**PON2 – paraoxonase 2 in Equus caballus**

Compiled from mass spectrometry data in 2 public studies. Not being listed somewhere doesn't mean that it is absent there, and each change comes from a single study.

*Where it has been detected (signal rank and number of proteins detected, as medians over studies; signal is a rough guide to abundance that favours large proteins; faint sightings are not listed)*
- superficial digital flexor tendon; rank 2500 of 4600 (1 study)
- left atrium; rank 2800 of 4500 (1 study)
- right atrium; rank 3000 of 4800 (1 study)
- left ventricle; rank 3000 of 4500 (1 study)
- right ventricle; rank 3100 of 4600 (1 study)